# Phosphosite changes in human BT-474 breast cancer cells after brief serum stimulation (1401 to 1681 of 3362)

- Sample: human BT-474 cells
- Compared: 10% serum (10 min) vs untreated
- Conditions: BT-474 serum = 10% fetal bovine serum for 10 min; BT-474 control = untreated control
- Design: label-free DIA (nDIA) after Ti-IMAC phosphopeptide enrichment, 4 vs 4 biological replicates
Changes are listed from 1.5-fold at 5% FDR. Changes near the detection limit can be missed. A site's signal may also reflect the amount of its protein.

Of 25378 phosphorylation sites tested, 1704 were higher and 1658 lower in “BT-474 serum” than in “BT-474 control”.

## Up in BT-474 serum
- ZNF703 S78, Zinc finger protein 703 [Q9H7S9] | 3.6×
- ZFYVE16 S896, Zinc finger FYVE domain-containing protein 16 [Q7Z3T8] | 3.6×
- DDX19A S85, ATP-dependent RNA helicase DDX19A [Q9NUU7] | 3.6×
- AFF4 S32, AF4/FMR2 family member 4 [Q9UHB7] | 3.6×
- TANC2 S1534, Protein TANC2 [Q9HCD6] | 3.6×
- RIF1 S1542, Telomere-associated protein RIF1 [Q5UIP0] | 3.6×
- ARAF T181, Serine/threonine-protein kinase A-Raf [P10398] | 3.6×
- C1orf174 S28, UPF0688 protein C1orf174 [Q8IYL3] | 3.6×
- USP9X S593, Ubiquitin carboxyl-terminal hydrolase 9X [Q93008] | 3.6×
- ANKS1B S1237, Ankyrin repeat and sterile alpha motif domain-containing protein 1B [Q7Z6G8] | 3.6×
- CHD7 S2356, Chromodomain-helicase-DNA-binding protein 7 [Q9P2D1] | 3.6×
- CBFA2T3 S459, Protein CBFA2T3 [O75081] | 3.6×
- ZNF106 S1315, Zinc finger protein 106 [Q9H2Y7] | 3.6×
- ATG2A S765, Autophagy-related protein 2 homolog A [Q2TAZ0] | 3.6×
- BCL2L11 S77, Bcl-2-like protein 11 [O43521] | 3.6×
- BRD2 Y40, Bromodomain-containing protein 2 [P25440] | 3.5×
- TOP2B S1476, DNA topoisomerase 2-beta [Q02880] | 3.5×
- CORO2A S423, Coronin-2A [Q92828] | 3.5×
- RBM7 S136, RNA-binding protein 7 [Q9Y580] | 3.5×
- CIZ1 T567, Cip1-interacting zinc finger protein [Q9ULV3] | 3.5×
- TMF1 S77, TATA element modulatory factor [P82094] | 3.5×
- ACACA S756, Acetyl-CoA carboxylase 1 [Q13085] | 3.5×
- PLEKHA7 S565, Pleckstrin homology domain-containing family A member 7 [Q6IQ23] | 3.5×
- SOS1 T1263, Son of sevenless homolog 1 [Q07889] | 3.5×
- PIK3R2 S263, Phosphatidylinositol 3-kinase regulatory subunit beta [O00459] | 3.5×
- NRSN2 S188, Neurensin-2 [Q9GZP1] | 3.5×
- UBAP2L T863, Ubiquitin-associated protein 2-like [Q14157] | 3.5×
- PTPRN2 S704, Receptor-type tyrosine-protein phosphatase N2 [Q92932] | 3.4×
- PDPK2P T327, Putative 3-phosphoinositide-dependent protein kinase 2 [Q6A1A2] | 3.4×
- UIMC1 S627, BRCA1-A complex subunit RAP80 [Q96RL1] | 3.4×
- GTF3C5 S200, General transcription factor 3C polypeptide 5 [Q9Y5Q8] | 3.4×
- AHNAK S135, Neuroblast differentiation-associated protein AHNAK [Q09666] | 3.4×
- AFTPH T617, Aftiphilin [Q6ULP2] | 3.4×
- RPS6KB1 T444, Ribosomal protein S6 kinase beta-1 [P23443] | 3.4×
- KDM6B S802, Lysine-specific demethylase 6B [O15054] | 3.4×
- TMEM51 T234, Transmembrane protein 51 [Q9NW97] | 3.4×
- PGR S25, Progesterone receptor [P06401] | 3.4×
- ILDR1 S422, Immunoglobulin-like domain-containing receptor 1 [Q86SU0] | 3.4×
- KLF13 S268, Krueppel-like factor 13 [Q9Y2Y9] | 3.4×
- ERF Y116, ETS domain-containing transcription factor ERF [P50548] | 3.4×
- SUGP2 S96, SURP and G-patch domain-containing protein 2 [Q8IX01] | 3.4×
- RIF1 S1422, Telomere-associated protein RIF1 [Q5UIP0] | 3.4×
- C2CD3 S976, C2 domain-containing protein 3 [Q4AC94] | 3.4×
- TRAPPC12 S182, Trafficking protein particle complex subunit 12 [Q8WVT3] | 3.3×
- SIPA1L3 T1163, Signal-induced proliferation-associated 1-like protein 3 [O60292] | 3.3×
- PBRM1 S948, Protein polybromo-1 [Q86U86] | 3.3×
- PALM2AKAP2 S862, PALM2-AKAP2 fusion protein [Q9Y2D5] | 3.3×
- NTHL1 S63, Endonuclease III-like protein 1 [P78549] | 3.3×
- BDP1 S2044, Transcription factor TFIIIB component B'' homolog [A6H8Y1] | 3.3×
- NCBP1 T21, Nuclear cap-binding protein subunit 1 [Q09161] | 3.3×
- TNS3 S1149, Tensin-3 [Q68CZ2] | 3.3×
- PPFIBP2 T490, Liprin-beta-2 [Q8ND30] | 3.3×
- ATF7 T475, Cyclic AMP-dependent transcription factor ATF-7 [P17544] | 3.3×
- TRRAP S2077, Transformation/transcription domain-associated protein [Q9Y4A5] | 3.3×
- ESYT2 S691, Extended synaptotagmin-2 [A0FGR8] | 3.3×
- RAI14 S281, Ankycorbin [Q9P0K7] | 3.3×
- NCKAP5L S767, Nck-associated protein 5-like [Q9HCH0] | 3.3×
- ZBTB4 S706, Zinc finger and BTB domain-containing protein 4 [Q9P1Z0] | 3.3×
- GATA3 S110, Trans-acting T-cell-specific transcription factor GATA-3 [P23771] | 3.3×
- STRN4 T377, Striatin-4 [Q9NRL3] | 3.3×
- NRSN2 S184, Neurensin-2 [Q9GZP1] | 3.3×
- MAP2 S285, Microtubule-associated protein 2 [P11137] | 3.3×
- MAP2 T290, Microtubule-associated protein 2 [P11137] | 3.3×
- MRTFA S385, Myocardin-related transcription factor A [Q969V6] | 3.3×
- KHDRBS1 S20, KH domain-containing, RNA-binding, signal transduction-associated protein 1 [Q07666] | 3.3×
- NUP214 S631, Nuclear pore complex protein Nup214 [P35658] | 3.3×
- ZNF609 S413, Zinc finger protein 609 [O15014] | 3.3×
- SSH2 S36, Protein phosphatase Slingshot homolog 2 [Q76I76] | 3.3×
- NFIL3 S353, Nuclear factor interleukin-3-regulated protein [Q16649] | 3.3×
- ARFGAP2 S334, ADP-ribosylation factor GTPase-activating protein 2 [Q8N6H7] | 3.2×
- VPS13C T522, Intermembrane lipid transfer protein VPS13C [Q709C8] | 3.2×
- BAHD1 S8, Bromo adjacent homology domain-containing 1 protein [Q8TBE0] | 3.2×
- BCL9 S104, B-cell CLL/lymphoma 9 protein [O00512] | 3.2×
- GPATCH8 S1065, G patch domain-containing protein 8 [Q9UKJ3] | 3.2×
- AHCTF1 S1232, Protein ELYS [Q8WYP5] | 3.2×
- ERBB2 T701, Receptor tyrosine-protein kinase erbB-2 [P04626] | 3.2×
- MOB3A T26, MOB kinase activator 3A [Q96BX8] | 3.2×
- CCDC88C S1510, Protein Daple [Q9P219] | 3.2×
- TAF3 T433, Transcription initiation factor TFIID subunit 3 [Q5VWG9] | 3.2×
- NHSL2 S1034, NHS-like protein 2 [Q5HYW2] | 3.2×
- CLSPN S954, Claspin [Q9HAW4] | 3.2×
- CRY1 S568, Cryptochrome-1 [Q16526] | 3.2×
- AHNAK S5099, Neuroblast differentiation-associated protein AHNAK [Q09666] | 3.2×
- NOL6 S811, Nucleolar protein 6 [Q9H6R4] | 3.2×
- BLTP3A S1106, Bridge-like lipid transfer protein family member 3A [Q6BDS2] | 3.2×
- PHIP S1651, PH-interacting protein [Q8WWQ0] | 3.2×
- INO80C S48, INO80 complex subunit C [Q6PI98] | 3.2×
- SIN3A T284, Paired amphipathic helix protein Sin3a [Q96ST3] | 3.2×
- AHNAK T4100, Neuroblast differentiation-associated protein AHNAK [Q09666] | 3.2×
- MIS18BP1 T161, Mis18-binding protein 1 [Q6P0N0] | 3.2×
- EGFR T693, Epidermal growth factor receptor [P00533] | 3.2×
- ERBB2 S998, Receptor tyrosine-protein kinase erbB-2 [P04626] | 3.1×
- BAHD1 S121, Bromo adjacent homology domain-containing 1 protein [Q8TBE0] | 3.1×
- MAST4 S266, Microtubule-associated serine/threonine-protein kinase 4 [O15021] | 3.1×
- ACIN1 S710, Apoptotic chromatin condensation inducer in the nucleus [Q9UKV3] | 3.1×
- GTF2I S103, General transcription factor II-I [P78347] | 3.1×
- PPP1R13L S183, RelA-associated inhibitor [Q8WUF5] | 3.1×
- PPP1R12A S507, Protein phosphatase 1 regulatory subunit 12A [O14974] | 3.1×
- ATG2A S1327, Autophagy-related protein 2 homolog A [Q2TAZ0] | 3.1×
- ZNF318 S501, Zinc finger protein 318 [Q5VUA4] | 3.1×
- GPRIN1 T877, G protein-regulated inducer of neurite outgrowth 1 [Q7Z2K8] | 3.1×
- ITPKB S49, Inositol-trisphosphate 3-kinase B [P27987] | 3.1×
- SH2B1 S96, SH2B adapter protein 1 [Q9NRF2] | 3.1×
- CSTF2T T320, Cleavage stimulation factor subunit 2 tau variant [Q9H0L4] | 3.1×
- RIF1 S2205, Telomere-associated protein RIF1 [Q5UIP0] | 3.1×
- PAWR S259, PRKC apoptosis WT1 regulator protein [Q96IZ0] | 3.1×
- MEN1 S487, Menin [O00255] | 3.1×
- GULP1 S211, PTB domain-containing engulfment adapter protein 1 [Q9UBP9] | 3.1×
- PFKFB3 S461, 6-phosphofructo-2-kinase/fructose-2,6-bisphosphatase 3 [Q16875] | 3.1×
- KMT2B S1890, Histone-lysine N-methyltransferase 2B [Q9UMN6] | 3.1×
- KMT2D T3197, Histone-lysine N-methyltransferase 2D [O14686] | 3.1×
- MKNK1 S39, MAP kinase-interacting serine/threonine-protein kinase 1 [Q9BUB5] | 3.1×
- MIDEAS S636, Mitotic deacetylase-associated SANT domain protein [Q6PJG2] | 3.1×
- AKT1 T146, RAC-alpha serine/threonine-protein kinase [P31749] | 3.1×
- TRIM47 S588, E3 ubiquitin-protein ligase TRIM47 [Q96LD4] | 3.1×
- TNKS1BP1 T131, 182 kDa tankyrase-1-binding protein [Q9C0C2] | 3.1×
- POLD4 T8, DNA polymerase delta subunit 4 [Q9HCU8] | 3.1×
- SH3BP4 S271, SH3 domain-binding protein 4 [Q9P0V3] | 3.1×
- GIGYF2 S593, GRB10-interacting GYF protein 2 [Q6Y7W6] | 3.1×
- DGKZ T71, Diacylglycerol kinase zeta [Q13574] | 3.1×
- CDC25C S168, M-phase inducer phosphatase 3 [P30307] | 3.1×
- TBC1D16 S383, TBC1 domain family member 16 [Q8TBP0] | 3.1×
- AHNAK S3426, Neuroblast differentiation-associated protein AHNAK [Q09666] | 3.1×
- KDM4B S566, Lysine-specific demethylase 4B [O94953] | 3.1×
- MTSS2 S601, Protein MTSS 2 [Q765P7] | 3.1×
- SNRPA1 T180, U2 small nuclear ribonucleoprotein A' [P09661] | 3×
- SEPTIN11 S163, Septin-11 [Q9NVA2] | 3×
- PTOV1 S73, Prostate tumor-overexpressed gene 1 protein [Q86YD1] | 3×
- MTM1 S588, Myotubularin [Q13496] | 3×
- TRAK2 S84, Trafficking kinesin-binding protein 2 [O60296] | 3×
- POM121C S935, Nuclear envelope pore membrane protein POM 121C [A8CG34] | 3×
- NBEA S1221, Neurobeachin [Q8NFP9] | 3×
- MIER1 S483, Mesoderm induction early response protein 1 [Q8N108] | 3×
- MAPK14 T180, Mitogen-activated protein kinase 14 [Q16539] | 3×
- ZNF337 S148, Zinc finger protein 337 [Q9Y3M9] | 3×
- SGO2 S1085, Shugoshin 2 [Q562F6] | 3×
- CBX8 S256, Chromobox protein homolog 8 [Q9HC52] | 3×
- VCL S97, Vinculin [P18206] | 3×
- SNTB2 S222, Beta-2-syntrophin [Q13425] | 3×
- ZC3H11A S758, Zinc finger CCCH domain-containing protein 11A [O75152] | 3×

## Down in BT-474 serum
- SH3BP5L T13, SH3 domain-binding protein 5-like [Q7L8J4] | 3.6×
- DENND4C T1216, DENN domain-containing protein 4C [Q5VZ89] | 3.6×
- EIF4G2 S454, Eukaryotic translation initiation factor 4 gamma 2 [P78344] | 3.6×
- CAMSAP1 S1196, Calmodulin-regulated spectrin-associated protein 1 [Q5T5Y3] | 3.6×
- MAP3K7 S417, Mitogen-activated protein kinase kinase kinase 7 [O43318] | 3.6×
- BSDC1 Y18, BSD domain-containing protein 1 [Q9NW68] | 3.6×
- DLGAP4 S744, Disks large-associated protein 4 [Q9Y2H0] | 3.6×
- SYNJ2 S1124, Synaptojanin-2 [O15056] | 3.6×
- NCOA2 S987, Nuclear receptor coactivator 2 [Q15596] | 3.6×
- MARF1 S760, Meiosis regulator and mRNA stability factor 1 [Q9Y4F3] | 3.6×
- NFX1 S123, Transcriptional repressor NF-X1 [Q12986] | 3.6×
- LUZP1 S932, Leucine zipper protein 1 [Q86V48] | 3.6×
- CTTNBP2 Y362, Cortactin-binding protein 2 [Q8WZ74] | 3.6×
- AHNAK2 S842 and/or S1007 and/or S1337, Protein AHNAK2 [Q8IVF2] | 3.6×
- EPHA2 S892, Ephrin type-A receptor 2 [P29317] | 3.6×
- CCSER1 S67, Serine-rich coiled-coil domain-containing protein 1 [Q9C0I3] | 3.6×
- IVNS1ABP S352, Influenza virus NS1A-binding protein [Q9Y6Y0] | 3.6×
- RANBP3 S333, Ran-binding protein 3 [Q9H6Z4] | 3.5×
- PCBP2 S173, Poly(rC)-binding protein 2 [Q15366] | 3.5×
- ZC3H14 S240, Zinc finger CCCH domain-containing protein 14 [Q6PJT7] | 3.5×
- PPP1R13L S292, RelA-associated inhibitor [Q8WUF5] | 3.5×
- ARHGEF18 S1299, Rho guanine nucleotide exchange factor 18 [Q6ZSZ5] | 3.5×
- AHNAK S5589, Neuroblast differentiation-associated protein AHNAK [Q09666] | 3.5×
- FRMD4A T897, FERM domain-containing protein 4A [Q9P2Q2] | 3.5×
- SORBS3 S13, Vinexin [O60504] | 3.5×
- AHNAK S4908, Neuroblast differentiation-associated protein AHNAK [Q09666] | 3.5×
- ARHGAP39 S246, Rho GTPase-activating protein 39 [Q9C0H5] | 3.5×
- GPATCH8 S301, G patch domain-containing protein 8 [Q9UKJ3] | 3.5×
- RNF19A S69, E3 ubiquitin-protein ligase RNF19A [Q9NV58] | 3.5×
- SRCIN1 S434, SRC kinase signaling inhibitor 1 [Q9C0H9] | 3.5×
- PTPN3 S372, Tyrosine-protein phosphatase non-receptor type 3 [P26045] | 3.4×
- ARHGAP32 S1585, Rho GTPase-activating protein 32 [A7KAX9] | 3.4×
- UBR5 S327, E3 ubiquitin-protein ligase UBR5 [O95071] | 3.4×
- TAGLN2 S185, Transgelin-2 [P37802] | 3.4×
- MYH10 S1939, Myosin-10 [P35580] | 3.4×
- AHSA1 S172, Activator of 90 kDa heat shock protein ATPase homolog 1 [O95433] | 3.4×
- STK32C S71, Serine/threonine-protein kinase 32C [Q86UX6] | 3.4×
- PRC1 S571, Protein regulator of cytokinesis 1 [O43663] | 3.4×
- TRIM37 S817, E3 ubiquitin-protein ligase TRIM37 [O94972] | 3.4×
- EIF4G1 S1077, Eukaryotic translation initiation factor 4 gamma 1 [Q04637] | 3.4×
- IMMT S528, MICOS complex subunit MIC60 [Q16891] | 3.4×
- AHNAK S1010, Neuroblast differentiation-associated protein AHNAK [Q09666] | 3.4×
- BCL9 T257, B-cell CLL/lymphoma 9 protein [O00512] | 3.4×
- FAM83B T782, Protein FAM83B [Q5T0W9] | 3.4×
- USP54 S14, Ubiquitin carboxyl-terminal hydrolase 54 [Q70EL1] | 3.4×
- AHNAK S379, Neuroblast differentiation-associated protein AHNAK [Q09666] | 3.4×
- DPYSL2 S542, Dihydropyrimidinase-related protein 2 [Q16555] | 3.4×
- SNX5 S193, Sorting nexin-5 [Q9Y5X3] | 3.4×
- TJP1 S212, Tight junction protein 1 [Q07157] | 3.4×
- CTNND2 S201, Catenin delta-2 [Q9UQB3] | 3.4×
- NIBAN2 S624, Protein Niban 2 [Q96TA1] | 3.4×
- FBRSL1 T298, Fibrosin-1-like protein [Q9HCM7] | 3.3×
- RAI2 S510, Retinoic acid-induced protein 2 [Q9Y5P3] | 3.3×
- ANKRD27 S970, Ankyrin repeat domain-containing protein 27 [Q96NW4] | 3.3×
- BSN S3502, Protein bassoon [Q9UPA5] | 3.3×
- RIN2 S322, Ras and Rab interactor 2 [Q8WYP3] | 3.3×
- WNK1 S382, Serine/threonine-protein kinase WNK1 [Q9H4A3] | 3.3×
- TANC1 S1687, Protein TANC1 [Q9C0D5] | 3.3×
- PSMD11 S23, 26S proteasome non-ATPase regulatory subunit 11 [O00231] | 3.3×
- CDC37 S120, Hsp90 co-chaperone Cdc37 [Q16543] | 3.3×
- VPS50 S19, Syndetin [Q96JG6] | 3.3×
- NUP153 S687, Nuclear pore complex protein Nup153 [P49790] | 3.3×
- FRMD4A S335, FERM domain-containing protein 4A [Q9P2Q2] | 3.3×
- ENAH S125, Protein enabled homolog [Q8N8S7] | 3.3×
- EPB41 T736, Protein 4.1 [P11171] | 3.3×
- CTTN S322, Src substrate cortactin [Q14247] | 3.3×
- WBP1 S112, WW domain-binding protein 1 [Q96G27] | 3.3×
- C2CD3 S282, C2 domain-containing protein 3 [Q4AC94] | 3.3×
- CENPF S242, Centromere protein F [P49454] | 3.3×
- DOP1B S1169, Protein DOP1B [Q9Y3R5] | 3.3×
- MYBL2 T505, Myb-related protein B [P10244] | 3.3×
- ZNF609 S491, Zinc finger protein 609 [O15014] | 3.3×
- PAK4 S41, Serine/threonine-protein kinase PAK 4 [O96013] | 3.3×
- CTTN S282, Src substrate cortactin [Q14247] | 3.3×
- SON S966, Protein SON [P18583] | 3.3×
- PARG S133, Poly(ADP-ribose) glycohydrolase [Q86W56] | 3.3×
- HIVEP2 T926, Transcription factor HIVEP2 [P31629] | 3.3×
- CRIP2 S115, Cysteine-rich protein 2 [P52943] | 3.2×
- SPIRE1 S678, Protein spire homolog 1 [Q08AE8] | 3.2×
- MYH10 S1935, Myosin-10 [P35580] | 3.2×
- FBXO42 S499, F-box only protein 42 [Q6P3S6] | 3.2×
- TRIO S2671, Triple functional domain protein [O75962] | 3.2×
- PRPF6 S143, Pre-mRNA-processing factor 6 [O94906] | 3.2×
- LPP S28, Lipoma-preferred partner [Q93052] | 3.2×
- TJP2 S702, Tight junction protein 2 [Q9UDY2] | 3.2×
- GPRIN1 T120, G protein-regulated inducer of neurite outgrowth 1 [Q7Z2K8] | 3.2×
- PACS2 S366, Phosphofurin acidic cluster sorting protein 2 [Q86VP3] | 3.2×
- AHNAK S5195, Neuroblast differentiation-associated protein AHNAK [Q09666] | 3.2×
- SACS S2511, Sacsin [Q9NZJ4] | 3.2×
- RICTOR T1295, Rapamycin-insensitive companion of mTOR [Q6R327] | 3.2×
- C6orf132 S1160, Uncharacterized protein C6orf132 [Q5T0Z8] | 3.2×
- UBXN2B S66, UBX domain-containing protein 2B [Q14CS0] | 3.2×
- SLITRK6 Y756, SLIT and NTRK-like protein 6 [Q9H5Y7] | 3.2×
- LUZP1 S611, Leucine zipper protein 1 [Q86V48] | 3.2×
- MYBL1 T557, Myb-related protein A [P10243] | 3.2×
- TRAF3IP2 S155, E3 ubiquitin ligase TRAF3IP2 [O43734] | 3.2×
- CDV3 Y244, Protein CDV3 homolog [Q9UKY7] | 3.2×
- TMEM238 S124, Transmembrane protein 238 [C9JI98] | 3.2×
- ECT2 S391, Protein ECT2 [Q9H8V3] | 3.2×
- RPS28 S23, Small ribosomal subunit protein eS28 [P62857] | 3.2×
- AHNAK S2313, Neuroblast differentiation-associated protein AHNAK [Q09666] | 3.2×
- AHNAK S5641, Neuroblast differentiation-associated protein AHNAK [Q09666] | 3.2×
- F11R S287, Junctional adhesion molecule A [Q9Y624] | 3.2×
- SRCIN1 S431, SRC kinase signaling inhibitor 1 [Q9C0H9] | 3.2×
- IQCB1 S369, IQ calmodulin-binding motif-containing protein 1 [Q15051] | 3.2×
- ZBTB33 T251, Transcriptional regulator Kaiso [Q86T24] | 3.1×
- POLD2 S112, DNA polymerase delta subunit 2 [P49005] | 3.1×
- PRICKLE3 S475, Prickle planar cell polarity protein 3 [O43900] | 3.1×
- PCBP1 S246, Poly(rC)-binding protein 1 [Q15365] | 3.1×
- MLF1 S8, Myeloid leukemia factor 1 [P58340] | 3.1×
- SCD S198, Stearoyl-CoA desaturase [O00767] | 3.1×
- SHANK2 S1256, SH3 and multiple ankyrin repeat domains protein 2 [Q9UPX8] | 3.1×
- CAMK2G S419, Calcium/calmodulin-dependent protein kinase type II subunit gamma [Q13555] | 3.1×
- PKP3 S134, Plakophilin-3 [Q9Y446] | 3.1×
- PSAT1 S344, Phosphoserine aminotransferase [Q9Y617] | 3.1×
- CGN S276, Cingulin [Q9P2M7] | 3.1×
- ARHGAP29 S1114, Rho GTPase-activating protein 29 [Q52LW3] | 3.1×
- POLR2A S374, DNA-directed RNA polymerase II subunit RPB1 [P24928] | 3.1×
- ZGPAT S373, Zinc finger CCCH-type with G patch domain-containing protein [Q8N5A5] | 3.1×
- RECQL4 S185, ATP-dependent DNA helicase Q4 [O94761] | 3.1×
- CAMSAP1 S431, Calmodulin-regulated spectrin-associated protein 1 [Q5T5Y3] | 3.1×
- ADD2 S713, Beta-adducin [P35612] | 3.1×
- TBC1D4 S591, TBC1 domain family member 4 [O60343] | 3.1×
- NHSL3 Y525, NHS-like protein 3 [Q9P206] | 3.1×
- MYO1E S980, Unconventional myosin-Ie [Q12965] | 3.1×
- JPT1 S31, Jupiter microtubule associated homolog 1 [Q9UK76] | 3.1×
- S100A14 S77, Protein S100-A14 [Q9HCY8] | 3.1×
- SHC3 S474, SHC-transforming protein 3 [Q92529] | 3.1×
- ASTN2 S278, Astrotactin-2 [O75129] | 3.1×
- CASP3 S26, Caspase-3 [P42574] | 3.1×
- CAMK2G S311, Calcium/calmodulin-dependent protein kinase type II subunit gamma [Q13555] | 3.1×
- AHNAK S5400, Neuroblast differentiation-associated protein AHNAK [Q09666] | 3.1×
- AHNAK S4150, Neuroblast differentiation-associated protein AHNAK [Q09666] | 3.1×
- AHNAK S2138 and/or S3766 and/or S4022, Neuroblast differentiation-associated protein AHNAK [Q09666] | 3.1×
- AHNAK S2600 and/or S2728 and/or S4278, Neuroblast differentiation-associated protein AHNAK [Q09666] | 3.1×
- PSIP1 S177, PC4 and SFRS1-interacting protein [O75475] | 3.1×
- BMP2K S1041, BMP-2-inducible protein kinase [Q9NSY1] | 3.1×
- CASKIN1 S1034, Caskin-1 [Q8WXD9] | 3.1×
- RB1CC1 S667, RB1-inducible coiled-coil protein 1 [Q8TDY2] | 3.1×
- MBD3 S56, Methyl-CpG-binding domain protein 3 [O95983] | 3.1×
- MYBL1 T555, Myb-related protein A [P10243] | 3.1×